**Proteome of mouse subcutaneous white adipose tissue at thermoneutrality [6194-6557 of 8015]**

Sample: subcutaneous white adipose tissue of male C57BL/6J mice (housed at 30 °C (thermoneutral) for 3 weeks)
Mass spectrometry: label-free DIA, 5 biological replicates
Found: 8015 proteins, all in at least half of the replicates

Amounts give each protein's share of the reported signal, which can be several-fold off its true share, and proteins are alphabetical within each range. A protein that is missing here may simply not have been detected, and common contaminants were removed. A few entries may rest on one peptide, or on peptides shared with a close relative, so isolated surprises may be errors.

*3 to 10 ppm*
Aasdhppt (L-aminoadipate-semialdehyde dehydrogenase-phosphopantetheinyl transferase); Abca2 (ATP-binding cassette sub-family A member 2); Abr/Bcr (Active breakpoint cluster region-related protein); Accs (1-aminocyclopropane-1-carboxylate synthase-like protein 1); Acsbg1 (Long-chain-fatty-acid--CoA ligase ACSBG1); Actr5 (Actin-related protein 5); Adam9 (Disintegrin and metalloproteinase domain-containing protein 9); Adprm (Manganese-dependent ADP-ribose/CDP-alcohol diphosphatase); Aftph (Aftiphilin); Agap2 (Arf-GAP with GTPase, ANK repeat and PH domain-containing protein 2); Agpat4 (1-acyl-sn-glycerol-3-phosphate acyltransferase delta).
Akap10 (A-kinase anchor protein 10, mitochondrial); Akap7 (A-kinase anchor protein 7 isoform gamma); Akap9 (A-kinase anchor protein 9); Alas1 (5-aminolevulinate synthase, non-specific, mitochondrial); Als2cl (ALS2 C-terminal-like protein); Amd2/Amd1 (S-adenosylmethionine decarboxylase proenzyme 2); Amy2a5 (Pancreatic alpha-amylase 2a5); Ano1 (Anoctamin-1); Apbb2 (Amyloid beta precursor protein binding family B member 2); Aph1a (Gamma-secretase subunit APH-1A); Apobec3 (DNA dC->dU-editing enzyme APOBEC-3).
Arl6 (ADP-ribosylation factor-like protein 6); Asgr1 (Asialoglycoprotein receptor 1); Atf7 (Cyclic AMP-dependent transcription factor ATF-7); Atg2a (Autophagy-related protein 2 homolog A); Atg2b (Autophagy-related protein 2 homolog B); Atp9b (Probable phospholipid-transporting ATPase IIB); Atxn3 (Ataxin-3); B4gat1 (Beta-1,4-glucuronyltransferase 1); Baat (Bile acid-CoA:amino acid N-acyltransferase); Bcat1 (Branched-chain-amino-acid aminotransferase, cytosolic); Bcl2 (Apoptosis regulator Bcl-2).
Bicd1/Bicd2 (Protein bicaudal D homolog 1); Bicra (BRD4-interacting chromatin-remodeling complex-associated protein); Birc2 (Baculoviral IAP repeat-containing protein 2); Blnk (B-cell linker protein); Bltp3b (Bridge-like lipid transfer protein family member 3B); Borcs8 (BLOC-1-related complex subunit 8); Btk (Tyrosine-protein kinase BTK); Btnl10 (Butyrophilin-like protein 10); C1qtnf1 (Complement C1q tumor necrosis factor-related protein 1); C2cd2 (C2 domain-containing protein 2); C9orf72 (Guanine nucleotide exchange factor C9orf72 homolog).
Cachd1 (VWFA and cache domain-containing protein 1); Cacnb3/Cacnb1 (Voltage-dependent L-type calcium channel subunit beta-3); Cacng1 (Voltage-dependent calcium channel gamma-1 subunit); Cadm2 (Cell adhesion molecule 2); Calhm2 (Calcium homeostasis modulator protein 2); Capn7 (Calpain-7); Card11 (Caspase recruitment domain-containing protein 11); Carmil1 (F-actin-uncapping protein LRRC16A); Carns1 (Carnosine synthase 1); Castor1 (Cytosolic arginine sensor for mTORC1 subunit 1); Ccnt1 (Cyclin-T1).
Cd72 (B-cell differentiation antigen CD72); Cdh1 (Cadherin-1); Cdk13 (Cyclin-dependent kinase 13); Cdk7 (Cyclin-dependent kinase 7); Cend1 (Cell cycle exit and neuronal differentiation protein 1); Cep43 (Centrosomal protein 43); Cers6 (Ceramide synthase 6); Cit (Citron Rho-interacting kinase); Clmp (CXADR-like membrane protein); Cmtm7 (CKLF-like MARVEL transmembrane domain-containing protein 7); Cnot6l (CCR4-NOT transcription complex subunit 6-like).
Col9a1 (Collagen alpha-1(IX) chain); Cox14 (Cytochrome c oxidase assembly protein COX14); Cox19 (Cytochrome c oxidase assembly protein COX19); Cpe (Carboxypeptidase E); Cpeb4/Cpeb3/Cpeb2 (Cytoplasmic polyadenylation element-binding protein 4); Cpxm2 (Inactive carboxypeptidase-like protein X2); Crtc2 (CREB-regulated transcription coactivator 2); Ctc1 (CST complex subunit CTC1); Ctif (CBP80/20-dependent translation initiation factor); Ctu2 (Cytoplasmic tRNA 2-thiolation protein 2); Cxxc1 (CXXC-type zinc finger protein 1).
Cyp2c29 (Cytochrome P450 2C29); Cyp3a11 (Cytochrome P450 3A11); Cyp4f3/Cyp4f14 (Cytochrome P450 4F3); Cystm1 (Cysteine-rich and transmembrane domain-containing protein 1); Dapk3 (Death-associated protein kinase 3); Dcaf1 (DDB1- and CUL4-associated factor 1); Dcp1a (mRNA-decapping enzyme 1A); Ddx27 (Probable ATP-dependent RNA helicase DDX27); Dhrsx (Polyprenol dehydrogenase); Dkk3 (Dickkopf-related protein 3); Dlg3/Dlg1 (Disks large homolog 3).
Dmxl1 (DmX-like protein 1); Dmxl2 (DmX-like protein 2); Dnajc4 (DnaJ homolog subfamily C member 4); Dusp22 (Dual specificity protein phosphatase 22); Ebna1bp2 (Probable rRNA-processing protein EBP2); Ecscr (Endothelial cell-specific chemotaxis regulator); Eif1ad (Probable RNA-binding protein EIF1AD); Elof1 (Transcription elongation factor 1 homolog); Emc9 (ER membrane protein complex subunit 9); Eogt (EGF domain-specific O-linked N-acetylglucosamine transferase); Ercc2 (General transcription and DNA repair factor IIH helicase subunit XPD).
Esf1 (ESF1 homolog); Etnk1 (Ethanolamine kinase 1); Ets1 (Protein C-ets-1); Etv6 (Transcription factor ETV6); F5 (Coagulation factor V); Fam241a (Uncharacterized protein FAM241A); Fam76b (Protein FAM76B); Fbxl8 (F-box/LRR-repeat protein 8); Fchsd2 (F-BAR and double SH3 domains protein 2); Fgd3 (FYVE, RhoGEF and PH domain-containing protein 3); Fhip1b (FHF complex subunit HOOK-interacting protein 1B).
Fnbp4 (Formin-binding protein 4); Foxo1 (Forkhead box protein O1); Ftcd (Formimidoyltransferase-cyclodeaminase); Ftsj3 (pre-rRNA 2'-O-ribose RNA methyltransferase FTSJ3); Furin (Furin); G0s2 (G0/G1 switch protein 2); Gabpb1 (GA-binding protein subunit beta-1); Gabpb2 (GA-binding protein subunit beta-2); Galnt16 (Polypeptide N-acetylgalactosaminyltransferase 16); Galnt7 (N-acetylgalactosaminyltransferase 7); Gba2 (Non-lysosomal glucosylceramidase).
Gcc2 (GRIP and coiled-coil domain-containing protein 2); Gdap2 (Ganglioside-induced differentiation-associated protein 2); Gja1 (Gap junction alpha-1 protein); Glrx2 (Glutaredoxin-2, mitochondrial); Glt8d2 (Glycosyltransferase 8 domain-containing protein 2); Glyctk (Glycerate kinase); Gon7 (EKC/KEOPS complex subunit GON7); Gpatch11 (G patch domain-containing protein 11); Gpatch8 (G patch domain-containing protein 8); Gskip (GSK3B-interacting protein); Gtf2e2 (General transcription factor IIE subunit 2).
Gtf3c2 (General transcription factor 3C polypeptide 2); Gxylt1 (Glucoside xylosyltransferase 1); Hdac4 (Histone deacetylase 4); Hoga1 (4-hydroxy-2-oxoglutarate aldolase, mitochondrial); Homer1 (Homer protein homolog 1); Hpf1 (Histone PARylation factor 1); Hps5 (BLOC-2 complex member HPS5); Hvcn1 (Voltage-gated hydrogen channel 1); Idnk (Probable gluconokinase); Ifrd1 (Interferon-related developmental regulator 1); Ifrd2 (Interferon-related developmental regulator 2).
Inpp5f (Phosphatidylinositide phosphatase SAC2); Ints12 (Integrator complex subunit 12); Ints14 (Integrator complex subunit 14); Ints5 (Integrator complex subunit 5); Ipo13 (Importin-13); Irag2 (Inositol 1,4,5-triphosphate receptor associated 2); Itfg2 (KICSTOR complex protein ITFG2); Jak2 (Tyrosine-protein kinase JAK2); Kdm2b (Lysine-specific demethylase 2B); Kdr (Vascular endothelial growth factor receptor 2); Kif20b (Kinesin-like protein KIF20B).
Kif3a (Kinesin-like protein KIF3A); Kri1 (Protein KRI1 homolog); Krit1 (Krev interaction trapped protein 1); Lama3 (Laminin subunit alpha-3); Lat (Linker for activation of T-cells family member 1); Lig3 (DNA ligase 3); Lipt1 (Lipoyl amidotransferase LIPT1, mitochondrial); Lire1/Fnbp1 (LINE-1 retrotransposable element ORF1 protein); Loxl2 (Lysyl oxidase homolog 2); Lrsam1 (E3 ubiquitin-protein ligase LRSAM1); Ltbp3 (Latent-transforming growth factor beta-binding protein 3).
Luc7l (Putative RNA-binding protein Luc7-like 1); Lysmd2 (LysM and putative peptidoglycan-binding domain-containing protein 2); Mak16 (Protein MAK16 homolog); Man1a2 (Mannosyl-oligosaccharide 1,2-alpha-mannosidase IB); Map3k7 (Mitogen-activated protein kinase kinase kinase 7); Map4k3 (Mitogen-activated protein kinase kinase kinase kinase 3); Mapda (N6-Methyl-AMP deaminase); Mapkapk3 (MAP kinase-activated protein kinase 3); Matn2 (Matrilin-2); Maz (Myc-associated zinc finger protein); Mbd3 (Methyl-CpG-binding domain protein 3).
Mcemp1 (Mast cell-expressed membrane protein 1); Med10 (Mediator of RNA polymerase II transcription subunit 10); Med15 (Mediator of RNA polymerase II transcription subunit 15); Med23 (Mediator of RNA polymerase II transcription subunit 23); Med25 (Mediator of RNA polymerase II transcription subunit 25); Men1 (Menin); Mib1 (E3 ubiquitin-protein ligase MIB1); Micu1 (Calcium uptake protein 1, mitochondrial); Micu2 (Calcium uptake protein 2, mitochondrial); Mief1 (Mitochondrial dynamics protein MID51); Mlip (Muscular LMNA-interacting protein).
Mon1a (Vacuolar fusion protein MON1 homolog A); Moxd1 (DBH-like monooxygenase protein 1); Mphosph6 (M-phase phosphoprotein 6); Mppe1 (Metallophosphoesterase 1); Mrap (Melanocortin-2 receptor accessory protein); Mrpl27 (Large ribosomal subunit protein bL27m); Mrpl30 (Large ribosomal subunit protein uL30m); Mrps11 (Small ribosomal subunit protein uS11m); Mrps14 (Small ribosomal subunit protein uS14m); Mtif3 (Translation initiation factor IF-3, mitochondrial); Mtmr12 (Myotubularin-related protein 12).
Mzt2 (Mitotic-spindle organizing protein 2); Nanp (N-acylneuraminate-9-phosphatase); Nbn (Nibrin); Ncor1 (Nuclear receptor corepressor 1); Ndc1 (Nucleoporin NDC1); Ndufaf5 (Arginine-hydroxylase NDUFAF5, mitochondrial); Neu2 (Sialidase-2); Nf2 (Merlin); Nfkbie (NF-kappa-B inhibitor epsilon); Nip7 (60S ribosome subunit biogenesis protein NIP7 homolog); Nlrp14 (NACHT, LRR and PYD domains-containing protein 14).
Nmes1 (Normal mucosa of esophagus-specific gene 1 protein); Nob1 (RNA-binding protein NOB1); Nod1 (Nucleotide-binding oligomerization domain-containing protein 1); Nos1 (Nitric oxide synthase 1); Npr2 (Atrial natriuretic peptide receptor 2); Nr2f2 (COUP transcription factor 2); Nradd (Death domain-containing membrane protein NRADD); Oma1 (Metalloendopeptidase OMA1, mitochondrial); Oxct2a (Succinyl-CoA:3-ketoacid coenzyme A transferase 2A, mitochondrial); P01634 (Ig kappa chain V-V region MOPC 21); P01674 (Ig kappa chain V-III region PC 2154).
P01804 (Ig heavy chain V-III region HPC76); P2ry12 (P2Y purinoceptor 12); P3h3 (Prolyl 3-hydroxylase 3); Parg (Poly(ADP-ribose) glycohydrolase); Patl1 (Protein PAT1 homolog 1); Paxx (Protein PAXX); Pde1a (Dual specificity calcium/calmodulin-dependent 3',5'-cyclic nucleotide phosphodiesterase 1A); Pet117 (Protein PET117 homolog, mitochondrial); Pex1 (Peroxisomal ATPase PEX1); Pex26 (Peroxisome assembly protein 26); Pgpep1 (Pyroglutamyl-peptidase 1).
Phf14 (PHD finger protein 14); Phf8/Phf2 (Histone lysine demethylase PHF8); Pigw (Glucosaminyl-phosphatidylinositol-acyltransferase PIGW); Pik3c2a (Phosphatidylinositol 4-phosphate 3-kinase C2 domain-containing subunit alpha); Pik3ca (Phosphatidylinositol 4,5-bisphosphate 3-kinase catalytic subunit alpha isoform); Pik3cd/Pik3cb (Phosphatidylinositol 4,5-bisphosphate 3-kinase catalytic subunit delta isoform); Pitpnm2 (Membrane-associated phosphatidylinositol transfer protein 2); Pla2r1 (Secretory phospholipase A2 receptor); Pogz (Pogo transposable element with ZNF domain); Pou2f1 (POU domain, class 2, transcription factor 1); Ppp1r11 (E3 ubiquitin-protein ligase PPP1R11).
Ppp6r2 (Serine/threonine-protein phosphatase 6 regulatory subunit 2); Prdm6 (Putative histone-lysine N-methyltransferase PRDM6); Prex1 (Phosphatidylinositol 3,4,5-trisphosphate-dependent Rac exchanger 1 protein); Prkd1/Prkd2 (Serine/threonine-protein kinase D1); Prkd3 (Serine/threonine-protein kinase D3); Prpf18 (Pre-mRNA-splicing factor 18); Ptprd (Receptor-type tyrosine-protein phosphatase delta); Ptprf/Ptprd (Receptor-type tyrosine-protein phosphatase F); Ptprq (Phosphatidylinositol phosphatase PTPRQ); Q3TQI7 (Splicing factor C9orf78 homolog); Q80WR5 (UPF0688 protein C1orf174 homolog).
Q9D7E4 (UPF0449 protein C19orf25 homolog); Q9D937 (Uncharacterized protein C11orf98 homolog); Rabl3 (Rab-like protein 3); Rasgrf2 (Ras-specific guanine nucleotide-releasing factor 2); Rdh10 (Retinol dehydrogenase 10); Rfc4 (Replication factor C subunit 4); Rfx5 (DNA-binding protein Rfx5); Rgs3 (Regulator of G-protein signaling 3); Rhof (Rho-related GTP-binding protein RhoF); Rmnd5a (E3 ubiquitin-protein ligase RMND5A); Rnaseh2c (Ribonuclease H2 subunit C).
Rnf214 (RING finger protein 214); Rogdi (Protein rogdi homolog); rp9 (Retinitis pigmentosa 9 protein homolog); Rpap1 (RNA polymerase II-associated protein 1); Rpp25l (Ribonuclease P protein subunit p25-like protein); Rrm2b (Ribonucleoside-diphosphate reductase subunit M2 B); Rsl24d1 (Probable ribosome biogenesis protein RLP24); Rtf2 (Replication termination factor 2); Rtn4rl2 (Reticulon-4 receptor-like 2); Rxra/Rxrb (Retinoic acid receptor RXR-alpha); S100a14 (Protein S100-A14).
Sash1 (SAM and SH3 domain-containing protein 1); Scgb2b2 (Secretoglobin family 2B member 2); Scn8a (Sodium channel protein type 8 subunit alpha); Sds (L-serine dehydratase/L-threonine deaminase); Sec14l1 (SEC14-like protein 1); Selenow (Selenoprotein W); Serpinb2 (Plasminogen activator inhibitor 2, macrophage); Sft2d2 (Vesicle transport protein SFT2B); Sgcg (Gamma-sarcoglycan); Sit1 (Signaling threshold-regulating transmembrane adapter 1); Slc25a16 (Solute carrier family 25 member 16).
Slc35a1 (CMP-sialic acid transporter); Slc5a3 (Sodium/myo-inositol cotransporter); Snrk (SNF-related serine/threonine-protein kinase); Snx29 (Sorting nexin-29); Snx33 (Sorting nexin-33); Spi1 (Transcription factor PU.1); Spp2 (Secreted phosphoprotein 24); Srd5a3 (Polyprenal reductase); Srp19 (Signal recognition particle 19 kDa protein); Stard3nl (STARD3 N-terminal-like protein); Stard7 (StAR-related lipid transfer protein 7, mitochondrial).
Steep1 (STING ER exit protein); Stim2 (Stromal interaction molecule 2); Stx1b (Syntaxin-1B); Svep1 (Sushi, von Willebrand factor type A, EGF and pentraxin domain-containing protein 1); Tank (TRAF family member-associated NF-kappa-B activator); Tarbp2 (RISC-loading complex subunit TARBP2); Tasor (Protein TASOR); Tbc1d23 (TBC1 domain family member 23); Tchhl1 (Trichohyalin-like protein 1); Terf2ip (Telomeric repeat-binding factor 2-interacting protein 1); Tfdp1 (Transcription factor Dp-1).
Thada (tRNA (32-2'-O)-methyltransferase regulator THADA); Thap11 (THAP domain-containing protein 11); Thoc7 (THO complex subunit 7 homolog); Timm17a (Mitochondrial import inner membrane translocase subunit Tim17-A); Tktl1 (Transketolase-like protein 1); Tm6sf1 (Transmembrane 6 superfamily member 1); Tma16 (Translation machinery-associated protein 16); Tmcc2/Tmcc3 (Transmembrane and coiled-coil domains protein 2); Tmed8 (Protein TMED8); Tmem126b (Complex I assembly factor TMEM126B, mitochondrial); Tmem129 (E3 ubiquitin-protein ligase TM129).
Tmem175 (Endosomal/lysosomal proton channel TMEM175); Tmem176b (Transmembrane protein 176B); Tmem38b (Trimeric intracellular cation channel type B); Tmem69 (Transmembrane protein 69); Tmt1b (Thiol S-methyltransferase TMT1B); Tnip1 (TNFAIP3-interacting protein 1); Tpcn1 (Two pore calcium channel protein 1); Traf6 (TNF receptor-associated factor 6); Treml1 (Trem-like transcript 1 protein); Trim26 (Tripartite motif-containing protein 26); Trmu (Mitochondrial tRNA-specific 2-thiouridylase 1).
Tsga10 (Testis-specific gene 10 protein); Tshr (Thyrotropin receptor); Tspan7 (Tetraspanin-7); Ttc9c (Tetratricopeptide repeat protein 9C); Ttyh2 (Protein tweety homolog 2); Tusc2 (Tumor suppressor candidate 2); Tysnd1 (Peroxisomal leader peptide-processing protease); Ubr3 (E3 ubiquitin-protein ligase UBR3); Ubxn2b (UBX domain-containing protein 2B); Ugt2a3 (UDP-glucuronosyltransferase 2A3); Usp48 (Ubiquitin carboxyl-terminal hydrolase 48).
Utp23 (rRNA-processing protein UTP23 homolog); Vav2 (Guanine nucleotide exchange factor VAV2); Vrk3 (Serine/threonine-protein kinase VRK3); Vsnl1 (Visinin-like protein 1); Wapl (Wings apart-like protein homolog); Wdr24 (GATOR2 complex protein WDR24); Wdr41 (WD repeat-containing protein 41); Wdr73 (Integrator complex assembly factor WDR73); Wipf2 (WAS/WASL-interacting protein family member 2); Wwc2 (Protein WWC2); Wwp1/Itch/Wwp2 (NEDD4-like E3 ubiquitin-protein ligase WWP1).
Xylb (Xylulose kinase); Yipf6 (Protein YIPF6); Yju2 (Splicing factor YJU2); Ypel5 (Protein yippee-like 5); Zc2hc1a (Zinc finger C2HC domain-containing protein 1A); Zcchc24 (Zinc finger CCHC domain-containing protein 24); Zfand1 (AN1-type zinc finger protein 1); Zfyve16 (Zinc finger FYVE domain-containing protein 16); Znf22 (Zinc finger protein 22); Znf593 (Zinc finger protein 593); Znf598 (E3 ubiquitin-protein ligase ZNF598).
Znf830 (Zinc finger protein 830).